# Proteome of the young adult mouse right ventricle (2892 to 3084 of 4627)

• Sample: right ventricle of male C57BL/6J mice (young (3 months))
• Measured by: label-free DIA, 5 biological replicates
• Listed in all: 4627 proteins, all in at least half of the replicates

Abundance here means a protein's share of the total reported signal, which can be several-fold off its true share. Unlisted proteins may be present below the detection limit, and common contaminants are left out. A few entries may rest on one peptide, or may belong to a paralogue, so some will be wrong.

Rank	Gene name	Protein name	Amount (ppm)	Detected in
2892	Sh3kbp1	SH3 domain-containing kinase-binding protein 1	7.5	5/5
2893	Dhrs7	Dehydrogenase/reductase SDR family member 7	7.5	5/5
2894	Npc2	NPC intracellular cholesterol transporter 2	7.5	5/5
2895	Dnajc8	DnaJ homolog subfamily C member 8	7.5	5/5
2896	Asap2	Arf-GAP with SH3 domain, ANK repeat and PH domain-containing protein 2	7.5	4/5
2897	Dgat2	Diacylglycerol O-acyltransferase 2	7.5	5/5
2898	Thrap3	Thyroid hormone receptor-associated protein 3	7.5	5/5
2899	Ciao3	Cytosolic iron-sulfur assembly component 3	7.5	5/5
2900	Ppm1b	Protein phosphatase 1B	7.5	5/5
2901	Rbm20	RNA-binding protein 20	7.5	5/5
2902	Fem1aa	Protein fem-1 homolog A-A	7.5	5/5
2903	Zbtb8os	Protein archease	7.5	5/5
2904	Fam177a1	Protein FAM177A1	7.5	4/5
2905	Pus1	Pseudouridylate synthase 1 homolog	7.5	5/5
2906	Xpo5	Exportin-5	7.4	5/5
2907	Art4	Ecto-ADP-ribosyltransferase 4	7.4	5/5
2908	Rftn1	Raftlin	7.4	5/5
2909	Nrbp2	Nuclear receptor-binding protein 2	7.4	5/5
2910	Cog5	Conserved oligomeric Golgi complex subunit 5	7.4	5/5
2911	Slc44a1	Choline transporter-like protein 1	7.4	5/5
2912	Rab35	Ras-related protein Rab-35	7.4	5/5
2913	Smc3	Structural maintenance of chromosomes protein 3	7.4	5/5
2914	Plekhf1	Pleckstrin homology domain-containing family F member 1	7.4	5/5
2915	Map1s	Microtubule-associated protein 1S	7.4	5/5
2916	Rprd1b	Regulation of nuclear pre-mRNA domain-containing protein 1B	7.4	5/5
2917	Naa25	N-alpha-acetyltransferase 25, NatB auxiliary subunit	7.4	5/5
2918	Mlec	Malectin	7.4	5/5
2919	Gclc	Glutamate--cysteine ligase catalytic subunit	7.4	5/5
2920	Fam136a	Protein FAM136A	7.4	5/5
2921	Pycr3	Pyrroline-5-carboxylate reductase 3	7.4	5/5
2922	Wdr7	WD repeat-containing protein 7	7.4	5/5
2923	Eri3	ERI1 exoribonuclease 3	7.4	4/5
2924	Arih2	E3 ubiquitin-protein ligase ARIH2	7.4	5/5
2925	Rcn3	Reticulocalbin-3	7.4	5/5
2926	Selenoo	Protein adenylyltransferase SelO, mitochondrial	7.4	5/5
2927	Nudt16	U8 snoRNA-decapping enzyme	7.3	5/5
2928	Atxn10	Ataxin-10	7.3	5/5
2929	TCAIM	T-cell activation inhibitor, mitochondrial	7.3	5/5
2930	Stx12	Syntaxin-12	7.3	5/5
2931	Fam98a	Protein FAM98A	7.3	5/5
2932	Prpf40a	Pre-mRNA-processing factor 40 homolog A	7.3	3/5
2933	Pigt	GPI-anchor transamidase component PIGT	7.3	5/5
2934	P01864	Ig gamma-2A chain C region secreted form	7.3	5/5
2935	Stbd1	Starch-binding domain-containing protein 1	7.2	5/5
2936	Prrc1	Protein PRRC1	7.2	5/5
2937	Snrnp40	U5 small nuclear ribonucleoprotein 40 kDa protein	7.2	5/5
2938	Sf1	Splicing factor 1	7.2	5/5
2939	Gaa	Lysosomal alpha-glucosidase	7.2	5/5
2940	Klkb1	Plasma kallikrein	7.2	5/5
2941	Pcm1	Pericentriolar material 1 protein	7.2	5/5
2942	Cad	Multifunctional protein CAD	7.2	5/5
2943	Atg16l1	Autophagy-related protein 16-1	7.2	5/5
2944	Cops8	COP9 signalosome complex subunit 8	7.2	5/5
2945	Fam185a	Protein FAM185A	7.2	5/5
2946	Ppp6r2	Serine/threonine-protein phosphatase 6 regulatory subunit 2	7.2	5/5
2947	Septin4	Septin-4	7.2	5/5
2948	Cox19	Cytochrome c oxidase assembly protein COX19	7.2	5/5
2949	Kpna4	Importin subunit alpha-3	7.2	5/5
2950	Tbc1d24	TBC1 domain family member 24	7.1	5/5
2951	Ppfibp1	Liprin-beta-1	7.1	5/5
2952	Psmb9	Proteasome subunit beta type-9	7.1	5/5
2953	Dtd1	D-aminoacyl-tRNA deacylase 1	7.1	5/5
2954	Pnkp	Bifunctional polynucleotide phosphatase/kinase	7.1	5/5
2955	Hsd11b1	11-beta-hydroxysteroid dehydrogenase 1	7.1	3/5
2956	Dis3l2	DIS3-like exonuclease 2	7.1	5/5
2957	Kif2a	Kinesin-like protein KIF2A	7.1	5/5
2958	Cacnb2	Voltage-dependent L-type calcium channel subunit beta-2	7.1	5/5
2959	Mrpl23	Large ribosomal subunit protein uL23m	7.1	5/5
2960	Niban1	Protein Niban 1	7.1	5/5
2961	Hycc1	Hyccin	7.1	5/5
2962	Elp3	Elongator complex protein 3	7	5/5
2963	Itgb5	Integrin beta-5	7	5/5
2964	Erbin	Erbin	7	4/5
2965	Map3k5	Mitogen-activated protein kinase kinase kinase 5	7	5/5
2966	Ppcdc	Phosphopantothenoylcysteine decarboxylase	7	5/5
2967	Gba1	Lysosomal acid glucosylceramidase	7	5/5
2968	Lonp2	Lon protease homolog 2, peroxisomal	7	5/5
2969	Lrrn4	Leucine-rich repeat neuronal protein 4	7	5/5
2970	Bst1	ADP-ribosyl cyclase/cyclic ADP-ribose hydrolase 2	7	5/5
2971	Top1	DNA topoisomerase 1	7	5/5
2972	Nudt9	ADP-ribose pyrophosphatase, mitochondrial	7	5/5
2973	Abhd12	Lysophosphatidylserine lipase ABHD12	7	5/5
2974	Psip1	PC4 and SFRS1-interacting protein	7	5/5
2975	Rbm25	RNA-binding protein 25	6.9	4/5
2976	Rab8a	Ras-related protein Rab-8A	6.9	5/5
2977	Ciao1	Probable cytosolic iron-sulfur protein assembly protein CIAO1	6.9	4/5
2978	Prkce	Protein kinase C epsilon type	6.9	5/5
2979	Plcb3	1-phosphatidylinositol 4,5-bisphosphate phosphodiesterase beta-3	6.9	5/5
2980	Smug1	Single-strand selective monofunctional uracil DNA glycosylase	6.9	5/5
2981	Pacs1	Phosphofurin acidic cluster sorting protein 1	6.9	5/5
2982	Spryd7	SPRY domain-containing protein 7	6.9	5/5
2983	Rae1	mRNA export factor	6.9	5/5
2984	Pym1	Partner of Y14 and mago	6.9	5/5
2985	Sgce	Epsilon-sarcoglycan	6.9	5/5
2986	Trappc12	Trafficking protein particle complex subunit 12	6.9	5/5
2987	Hdac6	Protein deacetylase HDAC6	6.9	5/5
2988	Irgq	Immunity-related GTPase family Q protein	6.9	5/5
2989	Syk	Tyrosine-protein kinase SYK	6.9	5/5
2990	Txnl4a	Thioredoxin-like protein 4A	6.9	4/5
2991	Gnaq	Guanine nucleotide-binding protein G(q) subunit alpha	6.9	5/5
2992	Nt5e	5'-nucleotidase	6.9	5/5
2993	Ccdc22	Coiled-coil domain-containing protein 22	6.9	5/5
2994	Gfpt1	Glutamine--fructose-6-phosphate aminotransferase [isomerizing] 1	6.8	5/5
2995	Trappc13	Trafficking protein particle complex subunit 13	6.8	5/5
2996	Rufy3	Protein RUFY3	6.8	5/5
2997	Smco1	Single-pass membrane and coiled-coil domain-containing protein 1	6.8	5/5
2998	Ipo4	Importin-4	6.8	5/5
2999	Cog7	Conserved oligomeric Golgi complex subunit 7	6.8	5/5
3000	Usp39	Ubiquitin carboxyl-terminal hydrolase 39	6.8	5/5
3001	P01660	Ig kappa chain V-III region PC 3741/TEPC 111	6.8	4/5
3002	Pak3	Serine/threonine-protein kinase PAK 3	6.8	5/5
3003	Rsl1d1	Ribosomal L1 domain-containing protein 1	6.8	5/5
3004	Tprkb	EKC/KEOPS complex subunit Tprkb	6.8	5/5
3005	Sdf2l1	Stromal cell-derived factor 2-like protein 1	6.8	5/5
3006	Igkv5-48	Immunoglobulin kappa variable 5-48	6.8	5/5
3007	Rigi	Antiviral innate immune response receptor RIG-I	6.7	5/5
3008	Ipo9	Importin-9	6.7	5/5
3009	Mms19	MMS19 nucleotide excision repair protein homolog	6.7	5/5
3010	Trmt5	tRNA (guanine(37)-N(1))-methyltransferase	6.7	5/5
3011	Dmpk	Myotonin-protein kinase	6.7	5/5
3012	Uprt	Uracil phosphoribosyltransferase homolog	6.7	5/5
3013	Gga1	ADP-ribosylation factor-binding protein GGA1	6.7	5/5
3014	Kcnq1	Potassium voltage-gated channel subfamily KQT member 1	6.7	5/5
3015	Acsm5	Acyl-coenzyme A synthetase ACSM5, mitochondrial	6.7	5/5
3016	Gpat3	Glycerol-3-phosphate acyltransferase 3	6.7	5/5
3017	Rbm5	RNA-binding protein 5	6.7	4/5
3018	Mob4	MOB-like protein phocein	6.7	5/5
3019	Hip1	Huntingtin-interacting protein 1	6.7	5/5
3020	Parp3	Protein mono-ADP-ribosyltransferase PARP3	6.7	5/5
3021	Fto	Alpha-ketoglutarate-dependent dioxygenase FTO	6.7	5/5
3022	Tsn	Translin	6.7	4/5
3023	Clcc1	Chloride channel CLIC-like protein 1	6.6	5/5
3024	Adi1	Acireductone dioxygenase	6.6	5/5
3025	Chmp7	Charged multivesicular body protein 7	6.6	5/5
3026	Txn2	Thioredoxin, mitochondrial	6.6	5/5
3027	Tcea1	Transcription elongation factor A protein 1	6.6	5/5
3028	Mettl17	Ribosome assembly protein METTL17, mitochondrial	6.6	5/5
3029	Mtr	Methionine synthase	6.6	5/5
3030	Glb1	Beta-galactosidase	6.6	5/5
3031	Stab1	Stabilin-1	6.6	5/5
3032	Lsm12	Protein LSM12	6.6	5/5
3033	Pitpnc1	Cytoplasmic phosphatidylinositol transfer protein 1	6.6	5/5
3034	Fkbp8	Peptidyl-prolyl cis-trans isomerase FKBP8	6.6	5/5
3035	Ano10	Anoctamin-10	6.6	5/5
3036	Ssu72	RNA polymerase II subunit A C-terminal domain phosphatase SSU72	6.6	5/5
3037	Pet100	Protein PET100 homolog, mitochondrial	6.5	5/5
3038	Txnrd3	Thioredoxin reductase 3	6.5	5/5
3039	Znf667	Zinc finger protein 667	6.5	5/5
3040	Snrpf	Small nuclear ribonucleoprotein F	6.5	5/5
3041	RO60	RNA-binding protein Ro60	6.5	5/5
3042	Rab4b	Ras-related protein Rab-4B	6.5	3/5
3043	Scfd2	Sec1 family domain-containing protein 2	6.5	5/5
3044	Sema3c	Semaphorin-3C	6.5	5/5
3045	Septin2	Septin-2	6.5	5/5
3046	Wdr26	WD repeat-containing protein 26	6.5	5/5
3047	Skic3	Superkiller complex protein 3	6.5	5/5
3048	Pam	Peptidyl-glycine alpha-amidating monooxygenase	6.5	5/5
3049	Scamp3	Secretory carrier-associated membrane protein 3	6.5	5/5
3050	Caskin2	Caskin-2	6.5	5/5
3051	Eif4g3	Eukaryotic translation initiation factor 4 gamma 3	6.5	5/5
3052	Trappc9	Trafficking protein particle complex subunit 9	6.5	5/5
3053	Celf1	CUGBP Elav-like family member 1	6.5	4/5
3054	Pdcl	Phosducin-like protein	6.4	5/5
3055	Gns	N-acetylglucosamine-6-sulfatase	6.4	5/5
3056	Swap70	Switch-associated protein 70	6.4	5/5
3057	Slc25a16	Solute carrier family 25 member 16	6.4	5/5
3058	Vamp8	Vesicle-associated membrane protein 8	6.4	5/5
3059	Supt5h	Transcription elongation factor SPT5	6.4	5/5
3060	Pkp4	Plakophilin-4	6.4	5/5
3061	Snrpb2	U2 small nuclear ribonucleoprotein B''	6.4	5/5
3062	Psph	Phosphoserine phosphatase	6.4	5/5
3063	Gsta2/Gsta1	Glutathione S-transferase A2	6.4	5/5
3064	Cnot1	CCR4-NOT transcription complex subunit 1	6.4	5/5
3065	Nub1	NEDD8 ultimate buster 1	6.4	5/5
3066	Pald1	Paladin	6.4	5/5
3067	Cog6	Conserved oligomeric Golgi complex subunit 6	6.4	5/5
3068	Fmnl1	Formin-like protein 1	6.4	5/5
3069	Exog	Nuclease EXOG, mitochondrial	6.4	5/5
3070	Eps15	Epidermal growth factor receptor substrate 15	6.4	5/5
3071	Rps14	Small ribosomal subunit protein uS11	6.4	4/5
3072	Stk11	Serine/threonine-protein kinase STK11	6.4	4/5
3073	Csnk1e	Casein kinase I isoform epsilon	6.4	5/5
3074	Ebp	3-beta-hydroxysteroid-Delta(8),Delta(7)-isomerase	6.4	5/5
3075	Trim32	E3 ubiquitin-protein ligase TRIM32	6.4	5/5
3076	Wdr48	WD repeat-containing protein 48	6.3	5/5
3077	Sco1	Protein SCO1 homolog, mitochondrial	6.3	5/5
3078	Vps35l	VPS35 endosomal protein-sorting factor-like	6.3	5/5
3079	Gpt2	Alanine aminotransferase 2	6.3	5/5
3080	Ap3s2	AP-3 complex subunit sigma-2	6.3	5/5
3081	Aqp7	Aquaporin-7	6.3	5/5
3082	Jam3	Junctional adhesion molecule C	6.3	4/5
3083	Q99KU6	Bombesin receptor-activated protein C6orf89 homolog	6.3	5/5
3084	Hnrnpll	Heterogeneous nuclear ribonucleoprotein L-like	6.3	5/5